# Proteome of cultured human IVF-derived granulosa cells kept at 1% oxygen (solvent control) [1-520 of 5722]

Granulosa cells were collected from human IVF follicular aspirates, cultured, and held at 1% oxygen for 24 h with solvent only. They are the untreated comparison for cells given PNU 282987, a selective agonist of the alpha7 nicotinic acetylcholine receptor (CHRNA7). IVF-derived granulosa cells come from hormonally stimulated follicles and are already luteinizing, so they behave like early luteal cells rather than cells from small growing follicles.

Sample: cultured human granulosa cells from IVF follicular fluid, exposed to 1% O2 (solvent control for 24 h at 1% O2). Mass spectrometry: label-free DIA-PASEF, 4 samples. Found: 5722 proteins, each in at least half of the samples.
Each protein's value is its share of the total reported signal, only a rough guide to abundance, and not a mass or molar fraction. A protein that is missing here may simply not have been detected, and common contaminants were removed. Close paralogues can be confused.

| Gene | Share (%) |
| --- | --- |
| ACTB/ACTG1 | 1.6 |
| H4C1 | 1.4 |
| LDHA | 0.89 |
| MIF | 0.84 |
| PKM | 0.81 |
| VIM | 0.73 |
| H2BC12/H2BC12L/H2BC4 | 0.68 |
| TUBA4A | 0.66 |
| ENO1 | 0.66 |
| H1-4 | 0.63 |
| PDIA3 | 0.57 |
| DHCR24 | 0.56 |
| HSP90AB1 | 0.55 |
| RPS27A | 0.55 |
| ALDOA | 0.54 |
| HSP90B1 | 0.52 |
| HSPE1 | 0.51 |
| PGK1 | 0.5 |
| TPI1 | 0.49 |
| H1-5 | 0.48 |
| PSAP | 0.48 |
| SCARB1 | 0.47 |
| EEF1A1/EEF1A1P5 | 0.44 |
| HSPA8 | 0.44 |
| CYP11A1 | 0.41 |
| PFN1 | 0.41 |
| PPIA | 0.4 |
| TUBA1C | 0.4 |
| PGRMC1 | 0.38 |
| YWHAZ | 0.37 |
| HSPA5 | 0.37 |
| P4HB | 0.37 |
| LGALS1 | 0.35 |
| ANXA5 | 0.35 |
| HSD3B2 | 0.35 |
| LDHB | 0.34 |
| ANXA2 | 0.34 |
| SOD2 | 0.34 |
| SLC25A3 | 0.33 |
| MT1G | 0.32 |
| H3-7 | 0.31 |
| CFL1 | 0.31 |
| TUBB4B | 0.3 |
| FLNA | 0.3 |
| PLOD2 | 0.3 |
| MYL6 | 0.28 |
| HNRNPK | 0.27 |
| GSTA1/GSTA2 | 0.27 |
| RPL23A | 0.27 |
| GAPDH | 0.27 |
| BASP1 | 0.27 |
| GSTP1 | 0.27 |
| HSPD1 | 0.27 |
| PRDX6 | 0.26 |
| PRDX1 | 0.26 |
| HNRNPA2B1 | 0.25 |
| TUBB | 0.25 |
| SH3BGRL3 | 0.25 |
| RPS25 | 0.25 |
| PCBP1 | 0.24 |
| S100A8 | 0.24 |
| CALR | 0.24 |
| RAB14 | 0.23 |
| RPL6 | 0.22 |
| RPS6 | 0.22 |
| NAMPT | 0.22 |
| GSTA3 | 0.22 |
| MDH1 | 0.21 |
| HNRNPC | 0.21 |
| PCBP2 | 0.21 |
| DPYSL3 | 0.21 |
| MSN | 0.21 |
| DEFA1/DEFA3 | 0.21 |
| BSG | 0.21 |
| FKBP2 | 0.21 |
| RAN | 0.21 |
| RPL27A | 0.2 |
| RDX | 0.2 |
| S100A10 | 0.2 |
| RPLP2 | 0.2 |
| CTSD | 0.2 |
| EEF2 | 0.2 |
| HLA-A | 0.2 |
| EPHX1 | 0.2 |
| HNRNPH1 | 0.19 |
| FLNB | 0.19 |
| NCL | 0.19 |
| CTSB | 0.19 |
| ATP5F1A | 0.19 |
| RPL22 | 0.19 |
| S100A11 | 0.19 |
| TPM2 | 0.18 |
| RPS8 | 0.18 |
| EEF1G | 0.18 |
| ATP5F1B | 0.18 |
| MYH9 | 0.18 |
| UBA1 | 0.18 |
| CYB5R3 | 0.17 |
| HNRNPD | 0.17 |
| HSPA9 | 0.17 |
| HSP90AA1 | 0.17 |
| TRAP1 | 0.17 |
| CSTB | 0.16 |
| ANXA6 | 0.16 |
| EIF4A1 | 0.16 |
| HNRNPU | 0.16 |
| UGP2 | 0.16 |
| RPS9 | 0.16 |
| RPS14 | 0.16 |
| CANX | 0.15 |
| FSCN1 | 0.15 |
| ATP1A1 | 0.15 |
| MDH2 | 0.15 |
| VCP | 0.15 |
| TMEM97 | 0.15 |
| RPL14 | 0.15 |
| HSPB1 | 0.15 |
| VDAC2 | 0.15 |
| YWHAE | 0.15 |
| SLC25A5 | 0.15 |
| FDPS | 0.15 |
| FDXR | 0.15 |
| TXN | 0.14 |
| PRDX5 | 0.14 |
| CALM1/CALM2/CALM3 | 0.14 |
| HNRNPA1 | 0.14 |
| PDIA6 | 0.14 |
| YWHAB | 0.14 |
| HSD11B1 | 0.14 |
| RPN1 | 0.14 |
| PTGES | 0.14 |
| SRSF3 | 0.13 |
| RBP1 | 0.13 |
| PGAM1 | 0.13 |
| RPL26L1 | 0.13 |
| CLIC1 | 0.13 |
| RPS3 | 0.13 |
| YWHAG | 0.13 |
| RPS2 | 0.13 |
| CAPZA1 | 0.13 |
| FDX1 | 0.13 |
| AKR1B1 | 0.13 |
| IDH1 | 0.12 |
| PRDX3 | 0.12 |
| FKBP1A | 0.12 |
| LMNA | 0.12 |
| RPSA | 0.12 |
| VDAC1 | 0.12 |
| SCD | 0.12 |
| CAP1 | 0.12 |
| RPL7A | 0.12 |
| RPL27 | 0.12 |
| RAB11B | 0.12 |
| VAT1 | 0.12 |
| TKT | 0.12 |
| LRRC59 | 0.12 |
| KRT18 | 0.12 |
| RPL11 | 0.12 |
| SUB1 | 0.12 |
| PRDX2 | 0.12 |
| STIP1 | 0.12 |
| RPL18 | 0.12 |
| RPL7 | 0.11 |
| TFRC | 0.11 |
| SERPINH1 | 0.11 |
| TAGLN2 | 0.11 |
| ITGB1 | 0.11 |
| RPS12 | 0.11 |
| MGST1 | 0.11 |
| RPL29 | 0.11 |
| RPL30 | 0.11 |
| WDR1 | 0.11 |
| CS | 0.11 |
| SND1 | 0.11 |
| TMED10 | 0.11 |
| TLN1 | 0.11 |
| PEBP1 | 0.11 |
| YWHAQ | 0.11 |
| SRSF1 | 0.1 |
| ARF4 | 0.1 |
| DDOST | 0.1 |
| FASN | 0.1 |
| SFPQ | 0.1 |
| HSPA1A/HSPA1B | 0.1 |
| ACTN4 | 0.1 |
| MT1HL1/MT1H | 0.1 |
| RACK1 | 0.1 |
| RAB7A | 0.1 |
| SERPINB2 | 0.1 |
| RNH1 | 0.1 |
| GJA1 | 0.099 |
| PRDX4 | 0.098 |
| RPS28 | 0.097 |
| PDIA4 | 0.097 |
| GPI | 0.097 |
| S100A13 | 0.097 |
| ERP29 | 0.096 |
| ERMP1 | 0.096 |
| RPLP0 | 0.096 |
| DDX39B | 0.095 |
| RPL4 | 0.094 |
| RPS23 | 0.094 |
| PLIN2 | 0.094 |
| UCHL1 | 0.094 |
| ATP5MG | 0.093 |
| RPS21 | 0.093 |
| PPIB | 0.093 |
| RBMXL1 | 0.093 |
| BCAP31 | 0.092 |
| PRKCSH | 0.091 |
| EIF4H | 0.09 |
| ATP1B1 | 0.09 |
| KHDRBS1 | 0.09 |
| GANAB | 0.09 |
| ARPC4 | 0.09 |
| HNRNPM | 0.089 |
| SRSF4 | 0.088 |
| GNB2 | 0.088 |
| RPL17 | 0.087 |
| DHX9 | 0.087 |
| RPS15A | 0.087 |
| CKAP4 | 0.086 |
| MVP | 0.085 |
| PLIN3 | 0.085 |
| ACAT2 | 0.085 |
| EBP | 0.084 |
| RPS11 | 0.084 |
| PTBP1 | 0.084 |
| ANXA1 | 0.084 |
| TXNDC5 | 0.083 |
| FABP5 | 0.083 |
| SLC16A3 | 0.082 |
| KRT8 | 0.082 |
| RCN1 | 0.082 |
| CALU | 0.082 |
| RPN2 | 0.082 |
| CLTC | 0.082 |
| PHB1 | 0.082 |
| RHOA | 0.081 |
| ATP2A2 | 0.08 |
| HNRNPDL | 0.08 |
| TUFM | 0.08 |
| RPL12 | 0.079 |
| DAD1 | 0.079 |
| MARCKS | 0.079 |
| RAB1B | 0.078 |
| SOD1 | 0.078 |
| RPS16 | 0.078 |
| EZR | 0.078 |
| PLEC | 0.078 |
| SEC61B | 0.078 |
| NME2 | 0.077 |
| DDX17 | 0.076 |
| RPS19 | 0.076 |
| PSMA7 | 0.076 |
| AHNAK | 0.075 |
| B2M | 0.075 |
| RPL9 | 0.075 |
| DECR1 | 0.074 |
| VKORC1 | 0.074 |
| GALNT2 | 0.074 |
| FAU | 0.073 |
| PLD3 | 0.073 |
| CCT3 | 0.072 |
| LMNB1 | 0.072 |
| PPA1 | 0.072 |
| RAB5C | 0.071 |
| MAP4 | 0.071 |
| CKB | 0.071 |
| RPS13 | 0.071 |
| H1-0 | 0.07 |
| PSMA1 | 0.07 |
| TALDO1 | 0.07 |
| POR | 0.069 |
| PGLS | 0.069 |
| NSDHL | 0.069 |
| PGD | 0.069 |
| CCT8 | 0.069 |
| TMX1 | 0.069 |
| CNPY2 | 0.068 |
| LMAN1 | 0.067 |
| MYDGF | 0.067 |
| UGDH | 0.067 |
| LASP1 | 0.067 |
| GSTO1 | 0.067 |
| CALB2 | 0.066 |
| RPS20 | 0.065 |
| SNRPD3 | 0.065 |
| PDLIM1 | 0.065 |
| XRCC6 | 0.065 |
| RAP1A | 0.065 |
| HNRNPR | 0.065 |
| ACLY | 0.065 |
| TCP1 | 0.064 |
| HADHB | 0.064 |
| ILF3 | 0.064 |
| FBL | 0.064 |
| XRCC5 | 0.064 |
| UBE2N | 0.063 |
| P4HA2 | 0.062 |
| GOT2 | 0.062 |
| RPS4X | 0.062 |
| CNN3 | 0.062 |
| ARPC5 | 0.062 |
| ITGA5 | 0.061 |
| CAPZB | 0.061 |
| CYB5A | 0.061 |
| PABPC1 | 0.061 |
| RAB6A | 0.061 |
| EWSR1 | 0.061 |
| DSP | 0.06 |
| ENO2 | 0.06 |
| SRSF7 | 0.06 |
| DHCR7 | 0.06 |
| ACADVL | 0.06 |
| RPL5 | 0.06 |
| VCL | 0.059 |
| MT3 | 0.059 |
| ICAM1 | 0.059 |
| G6PD | 0.059 |
| H2AZ1/H2AZ2 | 0.059 |
| RPL13A | 0.059 |
| VAPA | 0.059 |
| GCLC | 0.059 |
| SERPINB6 | 0.059 |
| PARK7 | 0.059 |
| RAB18 | 0.058 |
| NONO | 0.058 |
| RPL19 | 0.058 |
| PGM1 | 0.058 |
| CYP51A1 | 0.058 |
| KPNB1 | 0.057 |
| MT1F | 0.057 |
| PTTG1IP | 0.057 |
| KHSRP | 0.057 |
| RAB2A | 0.057 |
| SRI | 0.057 |
| HNRNPL | 0.057 |
| SET | 0.057 |
| EIF6 | 0.056 |
| HYOU1 | 0.056 |
| SSR1 | 0.056 |
| RPL15 | 0.056 |
| RPL23 | 0.056 |
| FUS | 0.056 |
| NAP1L1 | 0.055 |
| RAC1 | 0.055 |
| TIMP1 | 0.055 |
| ALDH3A2 | 0.055 |
| CCT6A | 0.055 |
| TMED9 | 0.055 |
| CACNA2D1 | 0.055 |
| GBE1 | 0.055 |
| PSMB6 | 0.055 |
| CCT2 | 0.055 |
| TPM4 | 0.054 |
| UGGT1 | 0.054 |
| APEX1 | 0.054 |
| GNB1 | 0.053 |
| CDC42 | 0.053 |
| ADH5 | 0.053 |
| CNDP2 | 0.053 |
| PTGES3 | 0.053 |
| CAND1 | 0.053 |
| TUBB6 | 0.053 |
| RPL36AL | 0.053 |
| TFG | 0.053 |
| FDFT1 | 0.052 |
| TRIM28 | 0.052 |
| RPL3 | 0.052 |
| RPL13 | 0.052 |
| COPA | 0.052 |
| PRPF19 | 0.051 |
| SEC22B | 0.051 |
| RPL28 | 0.051 |
| COX5B | 0.051 |
| STAR | 0.051 |
| SYNCRIP | 0.05 |
| STT3A | 0.05 |
| RPL10 | 0.05 |
| GDI2 | 0.05 |
| MACROH2A1 | 0.05 |
| BCAT1 | 0.05 |
| SUMO3 | 0.05 |
| LMNB2 | 0.049 |
| TXNDC17 | 0.049 |
| PFKP | 0.049 |
| ACADM | 0.049 |
| PAICS | 0.049 |
| UFM1 | 0.049 |
| TXNRD1 | 0.049 |
| SPARC | 0.048 |
| HMGCS1 | 0.048 |
| RPL32 | 0.048 |
| GSR | 0.048 |
| HDGF | 0.048 |
| OXSR1 | 0.048 |
| GLO1 | 0.048 |
| MLEC | 0.048 |
| SFXN3 | 0.048 |
| COX7A2 | 0.047 |
| SSR4 | 0.047 |
| ERO1A | 0.047 |
| ACO2 | 0.047 |
| LAMP1 | 0.047 |
| HLA-C | 0.046 |
| MBOAT7 | 0.046 |
| JUP | 0.046 |
| LTA4H | 0.046 |
| IQGAP1 | 0.046 |
| FUBP1 | 0.046 |
| P4HA1 | 0.046 |
| SFN | 0.046 |
| ACSL4 | 0.046 |
| TPM3 | 0.046 |
| ALDOC | 0.046 |
| TMPO | 0.046 |
| AK4 | 0.046 |
| ERP44 | 0.045 |
| VDAC3 | 0.045 |
| FLNC | 0.045 |
| CRNN | 0.045 |
| PYGB | 0.044 |
| ACTR3 | 0.044 |
| LMAN2 | 0.044 |
| RPS5 | 0.044 |
| SNRPD2 | 0.044 |
| DLST | 0.044 |
| SPTBN1 | 0.044 |
| APRT | 0.044 |
| UBE2V2 | 0.044 |
| RPL31 | 0.044 |
| IARS1 | 0.044 |
| PTMA | 0.044 |
| CD59 | 0.044 |
| ARHGDIA | 0.043 |
| SORBS2 | 0.043 |
| PSME1 | 0.043 |
| SORD | 0.043 |
| HNRNPA3 | 0.043 |
| RPL34 | 0.043 |
| SARNP | 0.043 |
| RPS27L | 0.043 |
| DARS1 | 0.043 |
| SRSF9 | 0.043 |
| HM13 | 0.043 |
| COX4I1 | 0.043 |
| ECH1 | 0.043 |
| ATP2B4 | 0.042 |
| CD47 | 0.042 |
| TMEM33 | 0.042 |
| CYP19A1 | 0.042 |
| ENAH | 0.042 |
| EEF1B2 | 0.042 |
| VPS26A | 0.042 |
| PRMT1 | 0.042 |
| GNAI2 | 0.042 |
| EPB41L2 | 0.042 |
| EIF3CL/EIF3C | 0.042 |
| SPCS2 | 0.042 |
| EIF3J | 0.041 |
| EEF1D | 0.041 |
| PLS3 | 0.041 |
| ALDH9A1 | 0.041 |
| ARPC2 | 0.041 |
| ATP5PO | 0.041 |
| APMAP | 0.041 |
| H2BC26 | 0.041 |
| RUVBL1 | 0.041 |
| PSMC1 | 0.041 |
| HNRNPA0 | 0.041 |
| SPTAN1 | 0.041 |
| FABP3 | 0.04 |
| YBX1 | 0.04 |
| COPG1 | 0.04 |
| PLP2 | 0.04 |
| ST13 | 0.04 |
| FKBP4 | 0.04 |
| PSMC2 | 0.04 |
| GNS | 0.04 |
| HADHA | 0.04 |
| APOE | 0.04 |
| ARL6IP5 | 0.04 |
| INHA | 0.04 |
| COPB2 | 0.04 |
| HNRNPH3 | 0.04 |
| ATP5ME | 0.04 |
| EFHD2 | 0.04 |
| CCT4 | 0.04 |
| MYL12B/MYL12A | 0.04 |
| DBI | 0.039 |
| ARF3/ARF1 | 0.039 |
| PRKDC | 0.039 |
| IGFBP7 | 0.039 |
| RAD23B | 0.039 |
| UBE2L3 | 0.039 |
| SMS | 0.039 |
| PHYKPL | 0.039 |
| PAPSS2 | 0.039 |
| COPB1 | 0.039 |
| AP2B1 | 0.039 |
| PSMB4 | 0.039 |
| SEC23A | 0.038 |
| DDX49 | 0.038 |
| GYS1 | 0.038 |
| LGALS3BP | 0.038 |
| CALD1 | 0.038 |
| USP5 | 0.038 |
| RPL18A | 0.038 |
| SRP9 | 0.038 |
| HSPA4 | 0.037 |
| PSMC3 | 0.037 |
| SHMT2 | 0.037 |
| LDLR | 0.037 |
| FHL2 | 0.037 |
| ALYREF | 0.037 |
| USP14 | 0.037 |
| HLA-B | 0.037 |
| NUCB2 | 0.037 |
| HP1BP3 | 0.036 |

Steroidogenic proteins rank high: the HDL cholesterol receptor SCARB1, the side-chain cleavage enzyme CYP11A1, HSD3B2, DHCR24 and the progesterone-binding PGRMC1, as expected for luteinized cells making progesterone. Glycolytic enzymes such as LDHA, PKM, ENO1, ALDOA, PGK1 and TPI1 are also among the most abundant proteins, which fits cells kept at low oxygen. Macrophage migration inhibitory factor (MIF) is unusually prominent.